## SAGA complex/transcription factor TFIID complex subunit TAF6 (TAF6), Saccharomyces cerevisiae

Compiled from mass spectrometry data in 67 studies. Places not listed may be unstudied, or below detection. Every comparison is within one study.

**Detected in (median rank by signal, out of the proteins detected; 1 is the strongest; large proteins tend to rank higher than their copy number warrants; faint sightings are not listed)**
- cultured cells; rank 1400 of 3500 (59 studies, middle half 1200 to 1700)
- colonies; rank 1700 of 2500 (1 study)

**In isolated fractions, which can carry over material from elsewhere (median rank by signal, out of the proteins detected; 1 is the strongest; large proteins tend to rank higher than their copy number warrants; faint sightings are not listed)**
- cultured cells, chromatin; rank 580 of 4300 (2 studies, 340 to 830)
- cultured cells, nucleus; rank 770 of 3400 (1 study)
- cultured cells, mitochondria; rank 870 of 3500 (2 studies, 860 to 880)
- cultured cells, insoluble fraction; rank 900 of 3300 (1 study)

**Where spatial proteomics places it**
- nucleus; yeast cells

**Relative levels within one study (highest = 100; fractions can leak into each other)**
- fractions of cultured cells: 24,000 g pellet 100, 78,000 g pellet 93, 1,000 g pellet 90, 12,000 g pellet 87, down to cytosol 21

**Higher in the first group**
- soluble fraction of Saccharomyces cerevisiae cultures; 37 °C for 30 min then recovery at 25 °C vs 25 °C: 6.6-fold (n=3)

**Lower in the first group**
- chromatin fraction of alpha-factor G1-arrested Saccharomyces cerevisiae cells; Zeocin vs untreated, in wild-type cells: 3.1-fold (n=3)

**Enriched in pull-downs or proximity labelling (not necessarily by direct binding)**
- anti-FLAG pull-downs from Saccharomyces cerevisiae cells; Taf2-Flag pull-down vs untagged strain: 950-fold (n=3)
- anti-FLAG pull-downs from Saccharomyces cerevisiae cells; Taf2ΔC1261-Flag pull-down vs untagged strain: 550-fold (n=3)

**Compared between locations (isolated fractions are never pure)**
- high-speed sedimentation fractions of cross-linked lysate of Saccharomyces cerevisiae cells expressing Myc-tagged Tpk3; pellet vs supernatant fraction, unstressed: 2-fold higher (n=3)